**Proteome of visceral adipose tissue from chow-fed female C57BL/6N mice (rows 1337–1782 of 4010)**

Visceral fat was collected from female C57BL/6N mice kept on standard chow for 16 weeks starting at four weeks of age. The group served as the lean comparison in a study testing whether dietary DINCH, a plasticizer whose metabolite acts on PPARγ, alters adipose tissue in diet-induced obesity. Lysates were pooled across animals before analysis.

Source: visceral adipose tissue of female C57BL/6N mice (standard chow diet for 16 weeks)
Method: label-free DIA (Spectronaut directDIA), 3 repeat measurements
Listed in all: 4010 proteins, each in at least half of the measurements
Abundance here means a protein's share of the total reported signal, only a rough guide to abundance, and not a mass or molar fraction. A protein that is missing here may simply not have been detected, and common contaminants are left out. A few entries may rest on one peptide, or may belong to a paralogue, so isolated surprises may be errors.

| rank | gene | share (ppm) |
| --- | --- | --- |
| 1337 | Ppm1b | 48 |
| 1338 | Ccdc9 | 48 |
| 1339 | Cct7 | 48 |
| 1340 | Trarg1 | 48 |
| 1341 | Rpl35a | 48 |
| 1342 | Smoc1 | 48 |
| 1343 | Aprt | 48 |
| 1344 | Cryl1 | 48 |
| 1345 | Dido1 | 48 |
| 1346 | Ufd1 | 48 |
| 1347 | Mtdh | 48 |
| 1348 | Safb | 48 |
| 1349 | Ndufs8 | 48 |
| 1350 | Gale | 48 |
| 1351 | Vapa | 48 |
| 1352 | Copz1 | 47 |
| 1353 | Cap2 | 47 |
| 1354 | Pxn | 47 |
| 1355 | Thnsl2 | 47 |
| 1356 | Ndufa8 | 47 |
| 1357 | Dbn1 | 47 |
| 1358 | Mbnl2 | 47 |
| 1359 | Srl | 47 |
| 1360 | Chchd6 | 47 |
| 1361 | Rps6ka3 | 47 |
| 1362 | Gpd2 | 47 |
| 1363 | Map1s | 47 |
| 1364 | Chchd2 | 47 |
| 1365 | Dync1li2 | 47 |
| 1366 | Rps2 | 47 |
| 1367 | F12 | 47 |
| 1368 | Map4k4 | 47 |
| 1369 | Cltb | 47 |
| 1370 | Bclaf1 | 47 |
| 1371 | Cops3 | 47 |
| 1372 | Hs1bp3 | 47 |
| 1373 | Gamt | 47 |
| 1374 | Cryab | 47 |
| 1375 | Endog | 46 |
| 1376 | Eps15l1 | 46 |
| 1377 | Prune2 | 46 |
| 1378 | Sntb2 | 46 |
| 1379 | Vamp3 | 46 |
| 1380 | Ugdh | 46 |
| 1381 | Kpna3 | 46 |
| 1382 | Sacm1l | 46 |
| 1383 | Uso1 | 46 |
| 1384 | Tpm2 | 46 |
| 1385 | Sgce | 46 |
| 1386 | C1s1 | 46 |
| 1387 | Pcyt1a | 46 |
| 1388 | Cwc15 | 46 |
| 1389 | Csnk2a1 | 46 |
| 1390 | Ddi2 | 46 |
| 1391 | Ostf1 | 46 |
| 1392 | Tpm3 | 46 |
| 1393 | Ttll12 | 45 |
| 1394 | Myom3 | 45 |
| 1395 | Igfbp7 | 45 |
| 1396 | Capns1 | 45 |
| 1397 | Acot2 | 45 |
| 1398 | Clu | 45 |
| 1399 | Cpt2 | 45 |
| 1400 | Tmem205 | 45 |
| 1401 | Gmfb | 45 |
| 1402 | Plod3 | 45 |
| 1403 | Miga2 | 45 |
| 1404 | Hdgfl2 | 45 |
| 1405 | Lpl | 45 |
| 1406 | Raver1 | 45 |
| 1407 | F13b | 45 |
| 1408 | Uchl5 | 45 |
| 1409 | Cyb5r3 | 45 |
| 1410 | Art3 | 45 |
| 1411 | Rps16 | 45 |
| 1412 | Actr1a | 45 |
| 1413 | Svil | 45 |
| 1414 | Rabggta | 45 |
| 1415 | Ik | 45 |
| 1416 | Pon1 | 44 |
| 1417 | Celf2 | 44 |
| 1418 | Phldb1 | 44 |
| 1419 | Guk1 | 44 |
| 1420 | Mrc2 | 44 |
| 1421 | Pfas | 44 |
| 1422 | Ap2b1 | 44 |
| 1423 | Tomm70 | 44 |
| 1424 | Tomm22 | 44 |
| 1425 | Hsdl2 | 44 |
| 1426 | Gabbr1 | 44 |
| 1427 | Vbp1 | 44 |
| 1428 | Steap3 | 44 |
| 1429 | U2af1 | 44 |
| 1430 | Fech | 44 |
| 1431 | Col5a1 | 44 |
| 1432 | Zfand6 | 44 |
| 1433 | Nudt4 | 44 |
| 1434 | Igfbp6 | 44 |
| 1435 | Znf207 | 44 |
| 1436 | Palm | 44 |
| 1437 | Rbx1 | 44 |
| 1438 | Lsm12 | 44 |
| 1439 | D3Ertd751e | 44 |
| 1440 | Cfp | 44 |
| 1441 | Nmt1 | 44 |
| 1442 | Igbp1 | 44 |
| 1443 | Rpl12 | 44 |
| 1444 | Ybx3 | 44 |
| 1445 | Mtfr1l | 44 |
| 1446 | P04940 | 44 |
| 1447 | Dhrs7 | 44 |
| 1448 | Mindy1 | 44 |
| 1449 | Necap1 | 43 |
| 1450 | Msrb2 | 43 |
| 1451 | Pygl | 43 |
| 1452 | Igfbp4 | 43 |
| 1453 | Ppp1cb | 43 |
| 1454 | Snrpb | 43 |
| 1455 | Rpl26 | 43 |
| 1456 | Arglu1 | 43 |
| 1457 | Hmbs | 43 |
| 1458 | Cope | 43 |
| 1459 | Rps27 | 43 |
| 1460 | Strn3 | 43 |
| 1461 | Impdh2 | 43 |
| 1462 | Ppp3cb | 43 |
| 1463 | Ndufs5 | 43 |
| 1464 | Cyfip2 | 43 |
| 1465 | Ubap2l | 43 |
| 1466 | Sh3kbp1 | 43 |
| 1467 | Rpl30 | 43 |
| 1468 | Iah1 | 43 |
| 1469 | Rras2 | 43 |
| 1470 | Gnai3 | 43 |
| 1471 | Rrp9 | 43 |
| 1472 | Dnpep | 42 |
| 1473 | Macf1 | 42 |
| 1474 | Echdc1 | 42 |
| 1475 | Psmb9 | 42 |
| 1476 | Mpst | 42 |
| 1477 | Chlsn | 42 |
| 1478 | Canx | 42 |
| 1479 | Ptk7 | 42 |
| 1480 | Skic8 | 42 |
| 1481 | Sardh | 42 |
| 1482 | Reep6 | 42 |
| 1483 | Otud6b | 42 |
| 1484 | Naga | 42 |
| 1485 | Bag6 | 42 |
| 1486 | Ubr4 | 42 |
| 1487 | Copg1 | 42 |
| 1488 | Strap | 42 |
| 1489 | Renbp | 42 |
| 1490 | Nutf2 | 42 |
| 1491 | Slc2a4 | 42 |
| 1492 | Dpf2 | 42 |
| 1493 | Uggt1 | 42 |
| 1494 | Susd2 | 42 |
| 1495 | Ilk | 42 |
| 1496 | Akr1e2 | 42 |
| 1497 | Add1 | 42 |
| 1498 | Gatd1 | 42 |
| 1499 | Gabarapl2 | 42 |
| 1500 | Rps25 | 42 |
| 1501 | Gga1 | 42 |
| 1502 | Ubfd1 | 42 |
| 1503 | Ppp3ca | 41 |
| 1504 | Myh3 | 41 |
| 1505 | Tollip | 41 |
| 1506 | Lgals3bp | 41 |
| 1507 | Sra1 | 41 |
| 1508 | Gng12 | 41 |
| 1509 | Gsdmd | 41 |
| 1510 | Rtcb | 41 |
| 1511 | Rbpms2 | 41 |
| 1512 | Ndufb3 | 41 |
| 1513 | Cdc42 | 41 |
| 1514 | Rab10 | 41 |
| 1515 | Pgrmc2 | 41 |
| 1516 | Pgm5 | 41 |
| 1517 | Top1 | 41 |
| 1518 | Cnpy2 | 41 |
| 1519 | P01674 | 41 |
| 1520 | Commd2 | 41 |
| 1521 | Rbms3 | 41 |
| 1522 | Rpl29 | 41 |
| 1523 | Cdh13 | 40 |
| 1524 | Txndc17 | 40 |
| 1525 | Rala | 40 |
| 1526 | Mri1 | 40 |
| 1527 | Lin7a | 40 |
| 1528 | Auh | 40 |
| 1529 | Cuta | 40 |
| 1530 | Ldhd | 40 |
| 1531 | Crym | 40 |
| 1532 | Amdhd2 | 40 |
| 1533 | Grn | 40 |
| 1534 | Ddah2 | 40 |
| 1535 | Txndc12 | 40 |
| 1536 | Eif3h | 40 |
| 1537 | Emc2 | 40 |
| 1538 | Rpl27a | 40 |
| 1539 | Itga5 | 40 |
| 1540 | Ubqln2 | 40 |
| 1541 | Arpc1b | 40 |
| 1542 | Nolc1 | 40 |
| 1543 | Plp2 | 40 |
| 1544 | Copa | 40 |
| 1545 | Ppt1 | 40 |
| 1546 | Slc25a10 | 40 |
| 1547 | Atp6v0a1 | 40 |
| 1548 | Trappc2l | 40 |
| 1549 | Ppic | 40 |
| 1550 | Skp1 | 39 |
| 1551 | Hk1 | 39 |
| 1552 | Tcof1 | 39 |
| 1553 | C1ra | 39 |
| 1554 | Niban1 | 39 |
| 1555 | Nars1 | 39 |
| 1556 | Plin3 | 39 |
| 1557 | Acin1 | 39 |
| 1558 | Pbld2 | 39 |
| 1559 | Adprh | 39 |
| 1560 | Bphl | 39 |
| 1561 | Dctn5 | 39 |
| 1562 | Ap3s1 | 39 |
| 1563 | Hmgn2 | 39 |
| 1564 | Mmab | 39 |
| 1565 | Uap1 | 39 |
| 1566 | Cma1 | 39 |
| 1567 | Cygb | 38 |
| 1568 | Mdp1 | 38 |
| 1569 | Rab5a | 38 |
| 1570 | Tmem263 | 38 |
| 1571 | Sec23a | 38 |
| 1572 | Hmgn5 | 38 |
| 1573 | Exosc4 | 38 |
| 1574 | Pdpr | 38 |
| 1575 | Cops8 | 38 |
| 1576 | Khdrbs1 | 38 |
| 1577 | Arl6ip5 | 38 |
| 1578 | Clip1 | 38 |
| 1579 | Ptbp3 | 38 |
| 1580 | Ddx5 | 38 |
| 1581 | Gys1 | 38 |
| 1582 | Ppie | 38 |
| 1583 | Arfgap2 | 38 |
| 1584 | Ambp | 38 |
| 1585 | P01843 | 38 |
| 1586 | Arhgef7 | 38 |
| 1587 | Nomo1 | 37 |
| 1588 | Cpped1 | 37 |
| 1589 | Klc4 | 37 |
| 1590 | Map3k20 | 37 |
| 1591 | Sec11a | 37 |
| 1592 | Pfdn2 | 37 |
| 1593 | Lamp5 | 37 |
| 1594 | Gfus | 37 |
| 1595 | H6pd | 37 |
| 1596 | Sec22b | 37 |
| 1597 | Dhrs4 | 37 |
| 1598 | Ccdc22 | 37 |
| 1599 | Sgcb | 37 |
| 1600 | Aacs | 37 |
| 1601 | Pym1 | 37 |
| 1602 | Plekho2 | 37 |
| 1603 | Psmb2 | 37 |
| 1604 | Fgf1 | 37 |
| 1605 | Emc8 | 37 |
| 1606 | Cstb | 37 |
| 1607 | Eif4a1 | 37 |
| 1608 | Cutc | 37 |
| 1609 | Nap1l4 | 37 |
| 1610 | Rpl35 | 37 |
| 1611 | Ear1 | 37 |
| 1612 | Creb1 | 37 |
| 1613 | Gna11 | 37 |
| 1614 | Mrc1 | 37 |
| 1615 | Ehhadh | 37 |
| 1616 | Itih5 | 37 |
| 1617 | C8g | 37 |
| 1618 | Mat1a | 37 |
| 1619 | Eml1 | 37 |
| 1620 | Mtch2 | 37 |
| 1621 | Aspa | 36 |
| 1622 | Gpx4 | 36 |
| 1623 | Sar1b | 36 |
| 1624 | Eif3e | 36 |
| 1625 | Rbm39 | 36 |
| 1626 | Slc16a1 | 36 |
| 1627 | Aip | 36 |
| 1628 | Fnta | 36 |
| 1629 | Dpp7 | 36 |
| 1630 | Cox7a2 | 36 |
| 1631 | Lmod1 | 36 |
| 1632 | P18524 | 36 |
| 1633 | Rab21 | 36 |
| 1634 | Tjp2 | 36 |
| 1635 | Enah | 36 |
| 1636 | Hspa12b | 36 |
| 1637 | Hspb7 | 36 |
| 1638 | Qars1 | 36 |
| 1639 | Vcan | 36 |
| 1640 | Sgta | 36 |
| 1641 | Oxsr1 | 36 |
| 1642 | Itsn1 | 36 |
| 1643 | Fhl3 | 36 |
| 1644 | Atl3 | 36 |
| 1645 | Map2k2 | 36 |
| 1646 | Nucb2 | 36 |
| 1647 | Lmcd1 | 35 |
| 1648 | Nras | 35 |
| 1649 | Ncbp2 | 35 |
| 1650 | Lxn | 35 |
| 1651 | Ctnnd1 | 35 |
| 1652 | Rps19 | 35 |
| 1653 | Lamtor1 | 35 |
| 1654 | Atp6v1e1 | 35 |
| 1655 | Ndufa2 | 35 |
| 1656 | Cnot2 | 35 |
| 1657 | Drap1 | 35 |
| 1658 | Septin10 | 35 |
| 1659 | Ppp1r14a | 35 |
| 1660 | Jak1 | 35 |
| 1661 | Cse1l | 35 |
| 1662 | Rpn2 | 35 |
| 1663 | Ugt1a1 | 35 |
| 1664 | Apobec2 | 35 |
| 1665 | Rnpep | 35 |
| 1666 | Ncbp3 | 35 |
| 1667 | Ndufa4 | 35 |
| 1668 | Mavs | 35 |
| 1669 | Btf3 | 35 |
| 1670 | Slmap | 35 |
| 1671 | Ifitm2 | 35 |
| 1672 | Bcl7c | 35 |
| 1673 | Mlec | 35 |
| 1674 | Metap2 | 35 |
| 1675 | Rbm10 | 35 |
| 1676 | Szrd1 | 35 |
| 1677 | Wdr12 | 35 |
| 1678 | Map2k1 | 35 |
| 1679 | Prkar1a | 35 |
| 1680 | Psmd13 | 35 |
| 1681 | Ap2a2 | 35 |
| 1682 | Stx5 | 34 |
| 1683 | Lgalsl | 34 |
| 1684 | Asns | 34 |
| 1685 | Hdhd2 | 34 |
| 1686 | Erlec1 | 34 |
| 1687 | Masp2 | 34 |
| 1688 | Ilkap | 34 |
| 1689 | Gnai2 | 34 |
| 1690 | Psmc2 | 34 |
| 1691 | Samm50 | 34 |
| 1692 | Nploc4 | 34 |
| 1693 | Rock1 | 34 |
| 1694 | Hnrnpa0 | 34 |
| 1695 | Dnaja3 | 34 |
| 1696 | Ca4 | 34 |
| 1697 | Ufc1 | 34 |
| 1698 | Cast | 34 |
| 1699 | Crat | 34 |
| 1700 | Sf1 | 34 |
| 1701 | Sbds | 34 |
| 1702 | Rpl4 | 34 |
| 1703 | Apex1 | 34 |
| 1704 | Agt | 34 |
| 1705 | Bche | 34 |
| 1706 | Reep5 | 34 |
| 1707 | Nisch | 34 |
| 1708 | Tmed10 | 33 |
| 1709 | Pdk4 | 33 |
| 1710 | Slain2 | 33 |
| 1711 | Dek | 33 |
| 1712 | Myadm | 33 |
| 1713 | Clpx | 33 |
| 1714 | Eif2s3x | 33 |
| 1715 | Dcps | 33 |
| 1716 | Galk2 | 33 |
| 1717 | Dynll1 | 33 |
| 1718 | Tapbp | 33 |
| 1719 | Itsn2 | 33 |
| 1720 | Cdc5l | 33 |
| 1721 | Rprd1b | 33 |
| 1722 | Csk | 33 |
| 1723 | Ccdc124 | 33 |
| 1724 | Dad1 | 33 |
| 1725 | Necap2 | 33 |
| 1726 | Casp8 | 33 |
| 1727 | P18525 | 33 |
| 1728 | Nefh | 33 |
| 1729 | Acot7 | 33 |
| 1730 | Tns3 | 33 |
| 1731 | Erc1 | 33 |
| 1732 | Aarsd1 | 33 |
| 1733 | Faf1 | 33 |
| 1734 | Cc2d1b | 33 |
| 1735 | Gm2a | 33 |
| 1736 | Serping1 | 33 |
| 1737 | Rpa2 | 33 |
| 1738 | Atp1b3 | 32 |
| 1739 | Rpl10a | 32 |
| 1740 | Mmtag2 | 32 |
| 1741 | Clta | 32 |
| 1742 | Eln | 32 |
| 1743 | Ndufb10 | 32 |
| 1744 | Rps9 | 32 |
| 1745 | Phpt1 | 32 |
| 1746 | Upk3b | 32 |
| 1747 | Atp2b1 | 32 |
| 1748 | Metap1 | 32 |
| 1749 | Chdh | 32 |
| 1750 | Pmpca | 32 |
| 1751 | Vps4b | 32 |
| 1752 | Tcn2 | 32 |
| 1753 | Pdxdc1 | 32 |
| 1754 | Ppa2 | 32 |
| 1755 | Slc22a3 | 32 |
| 1756 | H2-Q10 | 32 |
| 1757 | Rimoc1 | 32 |
| 1758 | G3bp2 | 32 |
| 1759 | Ubl4a | 32 |
| 1760 | Scly | 32 |
| 1761 | Lman1 | 32 |
| 1762 | Capn1 | 32 |
| 1763 | Tia1 | 32 |
| 1764 | Cpsf7 | 32 |
| 1765 | Ndufv2 | 32 |
| 1766 | Shmt1 | 32 |
| 1767 | Commd10 | 32 |
| 1768 | Gmps | 32 |
| 1769 | Tnni2 | 32 |
| 1770 | Ikbip | 32 |
| 1771 | Htra2 | 32 |
| 1772 | Rmdn3 | 32 |
| 1773 | Lgals9 | 32 |
| 1774 | P03976 | 32 |
| 1775 | Acss2 | 31 |
| 1776 | Alyref | 31 |
| 1777 | Tmx3 | 31 |
| 1778 | Mbl2 | 31 |
| 1779 | Mrps28 | 31 |
| 1780 | Clpp | 31 |
| 1781 | Znf770 | 31 |
| 1782 | Eloc | 31 |